Polar metabolites in blood plasma of critically ill, mechanically ventilated children (HILIC positive mode)

Blood plasma was collected from intubated, mechanically ventilated children in a paediatric intensive care study of how tobacco smoke exposure affects the airway microbiome. Samples from children with and without smoke exposure are combined here. Extracts were profiled by high-resolution LC-MS using hydrophilic interaction chromatography in positive ion mode, which favours amino acids and other small polar compounds.

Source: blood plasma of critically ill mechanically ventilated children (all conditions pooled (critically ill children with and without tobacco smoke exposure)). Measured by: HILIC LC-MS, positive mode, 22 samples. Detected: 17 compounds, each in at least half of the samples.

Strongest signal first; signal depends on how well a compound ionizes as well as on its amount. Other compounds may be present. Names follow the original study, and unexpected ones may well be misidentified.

• Glutamine
• Histidine	seen in 20 of 22
• Glutamic acid
• Lysine
• CAR 2:0	seen in 16 of 22
• Ornithine
• 1-Methylhistidine	seen in 18 of 22
• Citrulline
• Trigonelline	seen in 16 of 22
• Carnosine	seen in 16 of 22
• N6,N6,N6-Trimethyllysine	seen in 12 of 22
• Cystine	seen in 11 of 22
• gamma-Linolenic acid	seen in 20 of 22
• Glucosamine	seen in 12 of 22
• Indoleacetaldehyde
• Diaminopimelic acid	seen in 21 of 22
• Phenylethylamine	seen in 12 of 22

Circulating amino acids lead the list, with glutamine and histidine highest, followed by glutamate, lysine and acetylcarnitine. Urea-cycle intermediates ornithine and citrulline also rank high. Only a small set of annotated compounds is reported, so many major plasma metabolites are not represented.